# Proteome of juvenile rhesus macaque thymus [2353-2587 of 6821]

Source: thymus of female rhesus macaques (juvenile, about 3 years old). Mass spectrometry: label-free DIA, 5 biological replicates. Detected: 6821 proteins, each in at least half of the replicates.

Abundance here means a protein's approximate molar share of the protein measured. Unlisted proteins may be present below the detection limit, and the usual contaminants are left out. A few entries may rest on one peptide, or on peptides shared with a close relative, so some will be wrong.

GIT2 (GIT ArfGAP 2): 18 ppm; EGK_19969 (Copper homeostasis protein cutC homolog): 18 ppm; A0A1D5QUE9: 18 ppm; TNS1 (Tensin-1): 18 ppm; F6UMF9: 18 ppm; A0A1D5Q3Z5: 18 ppm; EIF3H (Eukaryotic translation initiation factor 3 subunit H): 18 ppm; GPS1 (COP9 signalosome complex subunit 1): 18 ppm; EGK_03414 (ATFa-associated modulator): 18 ppm; PTDSS2 (Phosphatidylserine synthase): 18 ppm; F7FQQ0: 18 ppm; MAPRE3 (Microtubule-associated protein RP/EB family member 3): 18 ppm; CYBB (NADPH oxidase 2): 18 ppm; MAX (Protein max): 18 ppm; EGK_16655 (DNA repair protein XRCC4): 18 ppm; SUPT4H1 (Transcription elongation factor SPT4): 18 ppm; MCEE (Methylmalonyl-CoA epimerase, mitochondrial): 18 ppm; TRIM22 (Tripartite motif-containing protein 5): 18 ppm; NRM (Nurim): 18 ppm; MAVS (Mitochondrial antiviral-signaling protein): 18 ppm; ALDH16A1 (Aldehyde dehydrogenase family 16 member A1): 18 ppm; TMEM258 (Dolichyl-diphosphooligosaccharide-protein glycosyltransferase subunit TMEM258): 17 ppm.
PREB (Prolactin regulatory element-binding protein): 17 ppm; RBM22 (Pre-mRNA-splicing factor RBM22): 17 ppm; TOMM70 (Mitochondrial import receptor subunit TOM70): 17 ppm; PPP1R2 (Protein phosphatase 1 regulatory inhibitor subunit 2): 17 ppm; F6W1Y8: 17 ppm; PTER (N-acetyltaurine hydrolase): 17 ppm; PPAT (Amidophosphoribosyltransferase): 17 ppm; MRE11 (Double-strand break repair protein): 17 ppm; SERPINB6 (Serpin B6): 17 ppm; USP39 (ubiquitinyl hydrolase 1): 17 ppm; PER1 (Period circadian regulator 1): 17 ppm; MCMBP (Mini-chromosome maintenance complex-binding protein): 17 ppm; TMUB1 (Transmembrane and ubiquitin-like domain-containing protein 1): 17 ppm; CST3 (Cystatin-C): 17 ppm; CYBA (Cytochrome b-245 light chain): 17 ppm; F6T624: 17 ppm; SRP19 (Signal recognition particle 19 kDa protein): 17 ppm; HEBP2 (Heme-binding protein 2): 17 ppm; RHOC (Rho-related GTP-binding protein RhoC): 17 ppm; A0A1D5RAV0: 17 ppm; PAIP1 (Polyadenylate-binding protein-interacting protein 1): 17 ppm; F6R5H2: 17 ppm.
RUNX3 (Runt-related transcription factor): 17 ppm; ACSS3 (Acyl-CoA synthetase short-chain family member 3, mitochondrial): 17 ppm; F7HJI6: 17 ppm; FAM162A (Protein FAM162A): 17 ppm; A0A1D5R7C9: 17 ppm; PPP6R3 (Protein phosphatase 6 regulatory subunit 3): 17 ppm; NUBP1 (Cytosolic Fe-S cluster assembly factor NUBP1): 17 ppm; ARHGAP27 (Rho GTPase-activating protein 27): 17 ppm; ANKFY1 (Rabankyrin-5): 17 ppm; LOC714943 (Protein S100): 17 ppm; A0A1D5Q3T2: 17 ppm; GSTA4 (glutathione transferase): 17 ppm; H9FWY4: 17 ppm; SCFD1 (Sec1 family domain-containing protein 1): 17 ppm; A0A1D5QMG6 (Ig-like domain-containing protein): 17 ppm, found in 4 of 5; F7DWN8 (Isochorismatase domain containing 2): 17 ppm; THOC1 (THO complex subunit 1): 17 ppm; POLDIP3 (Polymerase delta-interacting protein 3): 17 ppm; GALK2 (N-acetylgalactosamine kinase): 17 ppm; COMMD3 (COMM domain-containing protein 3): 17 ppm; DHX30 (ATP-dependent RNA helicase DHX30): 17 ppm; SERPINB5 (Serpin B5): 17 ppm.
PRKAR1A (cAMP-dependent protein kinase type I-alpha regulatory subunit): 17 ppm; USP9X (ubiquitinyl hydrolase 1): 17 ppm; A0A1D5QNS7: 17 ppm; LIPA (Lipase): 17 ppm; CFL2 (Cofilin-2): 17 ppm; FAM114A1 (Family with sequence similarity 114 member A1): 17 ppm; USP47 (Ubiquitin carboxyl-terminal hydrolase 47): 17 ppm; PPWD1 (Peptidylprolyl isomerase domain and WD repeat-containing protein 1): 17 ppm; CMAS (N-acylneuraminate cytidylyltransferase): 17 ppm; A0A1D5QS02: 17 ppm; MCAM (Cell surface glycoprotein MUC18): 17 ppm; NUP205 (Nucleoporin 205): 17 ppm; GALE (UDP-glucose 4-epimerase): 17 ppm; ATAD1 (Outer mitochondrial transmembrane helix translocase): 17 ppm; A0A1D5RIZ2: 17 ppm; F7FQN1: 17 ppm; AUH (AU RNA binding methylglutaconyl-CoA hydratase): 17 ppm; PPM1F (Protein phosphatase 1F): 17 ppm; HGS (Hepatocyte growth factor-regulated tyrosine kinase substrate): 17 ppm; A0A1D5RJ26: 17 ppm; IVD (Isovaleryl-CoA dehydrogenase, mitochondrial): 17 ppm; A0A1D5RHL4: 17 ppm.
CYFIP1 (Cytoplasmic FMR1-interacting protein 1 isoform a): 17 ppm; WDR18 (WD repeat-containing protein 18): 17 ppm; BAX (Apoptosis regulator BAX): 17 ppm; FTO (Alpha-ketoglutarate-dependent dioxygenase FTO): 17 ppm; A0A1D5QUF7: 17 ppm; RMDN1 (Regulator of microtubule dynamics protein 1): 17 ppm; EGK_02851 (Ig-like domain-containing protein): 17 ppm; MYG1 (MYG1 exonuclease): 17 ppm; TXLNA (Alpha-taxilin): 17 ppm; KLF13 (KLF transcription factor 13): 17 ppm; RETSAT (All-trans-retinol 13,14-reductase): 17 ppm; XPO7 (Exportin-7): 17 ppm; DPF2 (Zinc finger protein ubi-d4): 17 ppm; XPNPEP1 (Xaa-Pro aminopeptidase 1): 17 ppm; ISYNA1 (Inositol-3-phosphate synthase 1): 17 ppm; YRDC (Threonylcarbamoyl-AMP synthase): 17 ppm; EMG1 (18S rRNA (pseudouridine(1248)-N1)-methyltransferase): 17 ppm; RCOR3 (REST corepressor 3): 17 ppm; NAE1 (NEDD8-activating enzyme E1 regulatory subunit): 17 ppm; NUP153 (Nuclear pore complex protein Nup153): 17 ppm; FCGR2B (Low affinity immunoglobulin gamma Fc region receptor III-A): 17 ppm; A0A1D5QZS0: 17 ppm.
MYOF (Myoferlin): 17 ppm; G7NGU1: 17 ppm; F6ZD52: 17 ppm; TMEM97 (Transmembrane protein 97): 17 ppm; ELP5 (Elongator complex protein 5): 17 ppm; EGK_10361 (GATA-type domain-containing protein): 17 ppm; REEP5 (Receptor expression-enhancing protein): 17 ppm; SMCHD1 (Structural maintenance of chromosomes flexible hinge domain-containing protein 1): 17 ppm; A0A1D5Q5D5: 17 ppm; EGK_01643 (Bifunctional glutamate/proline--tRNA ligase): 17 ppm; CD1C (CD1c): 17 ppm; CBR4 (3-oxoacyl-[acyl-carrier-protein] reductase): 17 ppm; CHURC1 (Protein Churchill): 17 ppm; H9H423: 17 ppm; EGK_19960 (Pyridine nucleotide-disulfide oxidoreductase domain-containing protein 2): 17 ppm; TOM1 (Target of myb1 membrane trafficking protein): 17 ppm; QKI (KH domain-containing RNA-binding protein QKI): 17 ppm; IDE (Insulin-degrading enzyme): 17 ppm; EGK_16447 (Complement component C7): 17 ppm; STRIP1 (Striatin-interacting protein 1): 16 ppm; NT5C (5'(3')-deoxyribonucleotidase, cytosolic type): 16 ppm; C9orf78 (Chromosome 9 open reading frame 78): 16 ppm.
SEH1L (Nucleoporin SEH1): 16 ppm; PLEKHF1 (Pleckstrin homology domain-containing family F member 1): 16 ppm; F6SP91: 16 ppm; NAPRT (Nicotinate phosphoribosyltransferase): 16 ppm; A0A1D5QA12: 16 ppm; F7EGP4: 16 ppm; DIAPH1 (Protein diaphanous homolog 1): 16 ppm; F6YRM1: 16 ppm; MTX2 (Metaxin-2): 16 ppm; HSD17B11 (Estradiol 17-beta-dehydrogenase 11): 16 ppm; CD1E (CD1e molecule): 16 ppm; ILK (Scaffold protein ILK): 16 ppm; CFAP410 (Cilia- and flagella-associated protein 410): 16 ppm, found in 4 of 5; INPP5D (phosphatidylinositol-3,4,5-trisphosphate 5-phosphatase): 16 ppm; PRPF3 (U4/U6 small nuclear ribonucleoprotein Prp3): 16 ppm; XRCC1 (X-ray repair cross complementing 1): 16 ppm; PPME1 (Protein phosphatase methylesterase 1): 16 ppm; SMARCD2 (SWI/SNF-related matrix-associated actin-dependent regulator of chromatin subfamily D member 2): 16 ppm; SLC66A3 (Solute carrier family 66 member 3): 16 ppm, found in 4 of 5; MRPS23 (Small ribosomal subunit protein mS23): 16 ppm; ERO1A (ERO1-like protein alpha): 16 ppm; GRSF1 (G-rich sequence factor 1): 16 ppm.
EGK_07959 (Protein FAM101B): 16 ppm; RBM33 (RNA-binding protein 33): 16 ppm; SCAF4 (SR-related CTD associated factor 4): 16 ppm; CSN2 (Beta-casein): 16 ppm; TSG101 (Tumor susceptibility 101): 16 ppm; F6SI61: 16 ppm; F6VWI4: 16 ppm; TMEM126A (Transmembrane protein 126A): 16 ppm; A0A1D5QMC0: 16 ppm; A0A1D5QLY0: 16 ppm; OSBP (Oxysterol-binding protein): 16 ppm; A0A2Z4BXJ8 (Tumor necrosis factor receptor superfamily member 5): 16 ppm; MAP1S (Microtubule-associated protein 1S): 16 ppm; I2CY82: 16 ppm; CNTRL (Centriolin): 16 ppm; NUP214 (Nuclear pore complex protein Nup214): 16 ppm; PTCD3 (Small ribosomal subunit protein mS39): 16 ppm; REXO2 (Oligoribonuclease, mitochondrial): 16 ppm; STUB1 (E3 ubiquitin-protein ligase CHIP): 16 ppm; EXOSC10 (Exosome complex component 10): 16 ppm; ALOX15 (Arachidonate 15-lipoxygenase): 16 ppm; RB1 (Retinoblastoma-associated protein): 16 ppm.
PMM2 (Phosphomannomutase): 16 ppm; MAP2K3 (mitogen-activated protein kinase kinase): 16 ppm; NDRG3 (NDRG family member 3): 16 ppm; EGK_05038 (Cleavage and polyadenylation specificity factor subunit 3): 16 ppm; CFH (Complement factor H): 16 ppm; A0A1D5Q791: 16 ppm; LAMA4 (Laminin subunit alpha-4): 16 ppm; ARFGAP2 (ADP-ribosylation factor GTPase-activating protein 2): 16 ppm; G7NA88: 16 ppm; F7HKB4: 16 ppm; ZC3H15 (Zinc finger CCCH domain-containing protein 15): 16 ppm; TRAPPC8 (Trafficking protein particle complex subunit 8): 16 ppm; PFN2 (Profilin): 16 ppm; PLD3 (5'-3' exonuclease PLD3): 16 ppm; CD37 (Tetraspanin): 16 ppm; SYMPK (Symplekin): 16 ppm; SNAPIN (SNARE-associated protein Snapin): 16 ppm; EGK_01521 (Rho-GAP domain-containing protein): 16 ppm; A0A1D5Q8Z6: 16 ppm; PPP1CC (Serine/threonine-protein phosphatase): 16 ppm; ALOX12 (Arachidonate 12-lipoxygenase, 12S type): 16 ppm; MYH10 (Myosin-10): 16 ppm.
A0A0H4LDQ5 (Immunglobulin light chain variable region): 16 ppm, found in 4 of 5; AMPD2 (AMP deaminase): 16 ppm; F6T381: 16 ppm; CHCHD7 (Coiled-coil-helix-coiled-coil-helix domain-containing protein 7): 16 ppm; A0A1D5Q0F3: 16 ppm; F6RA20: 16 ppm; EGK_19771 (DUF4605 domain-containing protein): 16 ppm; EGK_07630 (Activating signal cointegrator 1 complex subunit 3): 16 ppm; ARHGAP17 (Rho GTPase-activating protein 17): 16 ppm; EGK_12206 (LIM zinc-binding domain-containing protein): 16 ppm; F6U8Z4: 16 ppm; SMARCA5 (SWI/SNF related, matrix associated, actin dependent regulator of chromatin, subfamily a, member 5): 16 ppm; PRKCB (Protein kinase C): 16 ppm; EGK_14128 (Zinc finger C3HC-type containing 1): 16 ppm; A0A1D5QUA2: 16 ppm; LOC716161 (Thymidine phosphorylase): 16 ppm; TMEM167A (Protein kish): 16 ppm; A0A1D5Q209: 16 ppm; UBE2A (Ubiquitin conjugating enzyme E2 A): 16 ppm; MYCBP (MYC binding protein): 16 ppm; F7B9X6: 16 ppm; SEC14L2 (SEC14 like lipid binding 2): 16 ppm.
RTN3 (Reticulon): 16 ppm; A0A1D5QZ82: 16 ppm; ESYT2 (Extended synaptotagmin-2): 16 ppm; AP3B1 (AP-3 complex subunit beta): 16 ppm; PALM2AKAP2 (PALM2 and AKAP2 fusion): 16 ppm; GNAQ (Guanine nucleotide-binding protein subunit alpha): 16 ppm; ETS1 (ETS proto-onco 1, transcription factor): 16 ppm; GBP6 (Guanylate binding protein family member 6): 16 ppm; MIA3 (Transport and Golgi organization protein 1 homolog): 16 ppm; MAD2L1 (Mitotic spindle assembly checkpoint protein MAD2A): 16 ppm; VPS26B (VPS26, retromer complex component B): 16 ppm; EML3 (Echinoderm microtubule-associated protein-like 3): 16 ppm; SPTLC1 (Serine palmitoyltransferase 1): 16 ppm; LOC100428304 (AIG1-type G domain-containing protein): 16 ppm; AGA (N(4)-(Beta-N-acetylglucosaminyl)-L-asparaginase): 16 ppm.